GTP pyrophosphokinase (relA), Pseudomonas aeruginosa

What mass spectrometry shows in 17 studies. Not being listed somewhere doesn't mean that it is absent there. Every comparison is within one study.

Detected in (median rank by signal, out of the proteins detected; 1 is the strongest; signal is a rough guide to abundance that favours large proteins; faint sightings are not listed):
  cultured cells (Pseudomonas aeruginosa with Pseudomonas phage WCHPA-P1) [rank 630 of 3400 (1 study)]
  cultured cells [rank 590 of 2900 (12 studies, middle half 530 to 860)]
  cultured cells (Pseudomonas aeruginosa with Pseudomonas phage phiKZ) [rank 850 of 3000 (2 studies, 510 to 1200)]
  pellicle biofilm [rank 1200 of 1800 (1 study)]
  intracellular in epithelial cells (Pseudomonas aeruginosa with Homo sapiens) [rank 2100 of 4200 (1 study)]

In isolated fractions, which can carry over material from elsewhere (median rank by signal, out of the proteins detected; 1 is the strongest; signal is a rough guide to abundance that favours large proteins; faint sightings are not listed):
  cultured cells, extracellular vesicles [rank 520 of 1800 (1 study)]

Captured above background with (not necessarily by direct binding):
  probe-labelled, biotin-enriched proteins from Pseudomonas aeruginosa PAO1 cells; heme probe IW39 vs DMSO, cells grown in minimal medium: 2.5-fold (n=4)